Title: 5567109 (Programmed cell death protein 4), Aedes aegypti

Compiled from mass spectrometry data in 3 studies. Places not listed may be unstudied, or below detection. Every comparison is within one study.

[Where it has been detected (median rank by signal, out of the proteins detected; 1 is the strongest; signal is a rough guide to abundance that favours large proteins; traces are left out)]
- larva; no. 260 of 860 (1 study)
- adult female; no. 300 of 450 (1 study)
- Aag-2 cells (Aedes aegypti with Chikungunya virus); no. 500 of 1300 (1 study)
- embryo (Aedes aegypti with Wolbachia pipientis); no. 500 of 1000 (1 study)
- Aag-2 cells; no. 610 of 1400 (1 study)
- testis (Aedes aegypti with Wolbachia pipientis); no. 990 of 2400 (1 study)